Rattus norvegicus Profilin-1 (Pfn1)

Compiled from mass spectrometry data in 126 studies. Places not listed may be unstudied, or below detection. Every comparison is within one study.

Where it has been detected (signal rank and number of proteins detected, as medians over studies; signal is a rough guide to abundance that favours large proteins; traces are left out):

- thymus [#6 of 3800 (1 study)]
- spleen [#15 of 2600 (1 study)]
- cultured neuronal cells [#48 of 6300 (1 study)]
- PC12 cells [#56 of 3600 (3 studies, 30 to 100)]
- lung [#68 of 5100 (3 studies, 34 to 230)]
- NR8383 cells [#64 of 3700 (2 studies, 52 to 76)]
- astrocytes [#58 of 2200 (2 studies, 51 to 64)]
- INS-1E cells [#110 of 6300 (2 studies, 43 to 170)]
- bone marrow mesenchymal stromal cells [#120 of 7300 (1 study)]
- heart primordium [#120 of 7200 (1 study)]
- primitive heart tube [#120 of 7100 (1 study)]
- INS-1 832/13 cells [#95 of 3200 (1 study)]
- prostate [#110 of 3900 (1 study)]
- cerebellar white matter [#120 of 4900 (1 study)]
- cerebral cortex [#110 of 3900 (1 study)]
- spinal cord [#140 of 5500 (4 studies, 100 to 210)]
- cardiac fibroblasts [#100 of 2800 (1 study)]
- Sertoli cells [#130 of 4400 (1 study)]
- spermatids [#140 of 4200 (1 study)]
- ovary [#100 of 2400 (1 study)]
- cerebellum molecular layer [#160 of 5100 (1 study)]
- testis [#120 of 3000 (4 studies, 94 to 360)]
- cardiomyocytes [#130 of 3500 (4 studies, 83 to 160)]
- C6 cells [#88 of 1100 (2 studies, 50 to 130)]
- NR8383 macrophages [#99 of 1300 (1 study)]
- left atrium [#210 of 5600 (1 study)]
- cortical neurons [#160 of 3300 (2 studies, 76 to 250)]
- neurointermediate lobe of pituitary [#250 of 7400 (2 studies, 220 to 280)]
- spermatocytes [#200 of 4300 (1 study)]
- atrial cardiomyocytes [#200 of 4400 (1 study)]
- right atrium [#240 of 5700 (1 study)]
- RCS cells [#190 of 3400 (1 study)]
- submandibular gland [#230 of 4700 (1 study)]
- kidney [#220 of 4000 (6 studies, 140 to 440)]
- skeletal muscle [#180 of 2600 (2 studies, 150 to 210)]
- bronchoalveolar lavage fluid [#81 of 470 (1 study)]
- left ventricle [#270 of 5400 (1 study)]
- glomerulus [#300 of 6200 (1 study)]
- hippocampus [#250 of 4200 (10 studies, middle half 210 to 360)]
- skin [#110 of 780 (1 study)]
- frontal cortex [#300 of 5800 (2 studies, 240 to 350)]
- liver [#220 of 3000 (14 studies, middle half 180 to 270)]
- right ventricle [#240 of 3200 (2 studies)]
- kidney tubules [#340 of 5900 (1 study)]
- INS-1 cells [#330 of 5000 (1 study)]
- heart left ventricle [#250 of 2800 (5 studies, 140 to 370)]
- brain [#270 of 3200 (9 studies, middle half 210 to 360)]
- heart ventricle [#230 of 2100 (1 study)]
- trigeminal ganglion [#340 of 4800 (1 study)]
- liver microtissues [#150 of 880 (1 study)]
- periodontal ligament [#80 of 190 (1 study)]
- cochlea [#270 of 2000 (1 study)]
- muscle [#230 of 1400 (1 study)]
- heart [#300 of 2100 (14 studies, middle half 270 to 480)]
- oligodendrocyte precursor cells [#400 of 3400 (1 study)]
- spinal dorsal horn [#280 of 1700 (1 study)]
- neocortex [#390 of 3300 (1 study)]
- lateral septum [#440 of 3800 (1 study)]
- biotube graft [#290 of 1600 (1 study)]
- medial amygdala [#520 of 4500 (1 study)]
- urine [#340 of 1900 (1 study)]
- cardiomyocyte-neuron co-culture [#400 of 2500 (1 study)]
- plantaris muscle [#300 of 1100 (1 study)]
- ependymal cells [#310 of 1100 (1 study)]
- blood [#340 of 1400 (1 study)]
- retina [#220 of 520 (2 studies, 190 to 240)]
- gastrocnemius muscle [#200 of 400 (1 study)]
- saliva [#200 of 360 (1 study)]
- medial prefrontal cortex [#940 of 4500 (1 study)]
- visual cortex [#670 of 1900 (1 study)]
- nucleus accumbens [#1200 of 5900 (2 studies, 350 to 2100)]
- R28 cells [#1100 of 4200 (1 study)]

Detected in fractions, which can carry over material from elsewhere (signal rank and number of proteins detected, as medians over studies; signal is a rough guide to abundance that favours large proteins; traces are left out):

- INS-1E cells, cytoplasm [#24 of 6800 (1 study)]
- cultured neuronal cells, culture medium [#46 of 2900 (1 study)]
- NR8383 cells, culture medium [#24 of 450 (1 study)]
- NR8383 macrophages, culture medium [#32 of 540 (1 study)]
- spleen, extracellular matrix extract [#47 of 480 (1 study)]
- outer renal cortex, depleted of abundant proteins [#91 of 1500 (1 study)]
- juxtamedullary renal cortex, depleted of abundant proteins [#96 of 1500 (1 study)]
- C6 cells, culture medium [#63 of 630 (1 study)]
- PC12 cells, culture medium [#120 of 1600 (2 studies, 100 to 130)]
- prefrontal cortex, cytosol [#160 of 1200 (2 studies, 160 to 170)]
- hippocampus, synaptoneurosomes [#360 of 3800 (1 study)]
- frontal cortex, synaptosomes [#510 of 6700 (1 study)]
- right ventricle, mitochondria [#390 of 2500 (1 study)]
- L6 myoblasts, membranes [#620 of 6200 (1 study)]
- cultured neurons, membranes [#400 of 2300 (1 study)]
- prefrontal cortex, synaptosol [#250 of 850 (1 study)]
- striatum, membranes [#420 of 2400 (1 study)]
- hippocampus, synaptosomes [#520 of 2100 (1 study)]
- liver, microsomes [#840 of 5400 (1 study)]
- prefrontal cortex, synaptosomes [#520 of 1800 (1 study)]
- INS-1E cells, nucleus [#1800 of 9300 (1 study)]

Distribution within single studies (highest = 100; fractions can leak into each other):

- spleen 100, lung 41, liver 26, kidney 26, down to heart 17
- fractions of INS-1E cells: cytoplasm 100, whole 25, nucleus 1, membranes 1

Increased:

- MCAO with 7 days reperfusion vs sham — right cerebral cortex of adult rats — 2.2-fold (n=4)
- myocardial infarction vs sham operation, 15 days after operation — heart tissue of rats — 1.9-fold (n=3)
- 15 days vs day of myocardial infarction, untreated — heart tissue of rats — 1.5-fold (n=3)
- supravalvar aortic stenosis vs sham control, both sedentary — left ventricle myocardium of adult Wistar rats — 2-fold (n=10)
- 7-day myotubes vs undifferentiated myoblasts — membrane-enriched fraction of rat L6 myoblast cell line differentiated into myotubes — 1.6-fold (n=3)
- pork protein diet vs casein diet — liver of male Sprague-Dawley rats — 1.5-fold (n=10)

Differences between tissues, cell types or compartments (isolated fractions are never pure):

- synaptic vesicle fraction vs synaptosome fraction — Rattus norvegicus brain — 7-fold lower (n=3)
- cytoplasm vs total lysate — Rattus norvegicus INS-1E cells — 2.8-fold higher (n=3)
- membrane fraction vs total lysate — Rattus norvegicus INS-1E cells — 56-fold lower (n=3)
- nucleus vs total lysate — Rattus norvegicus INS-1E cells — 37-fold lower (n=3)
- skeletal muscle vs liver, both fresh frozen — Rattus norvegicus — 2-fold lower (n=4)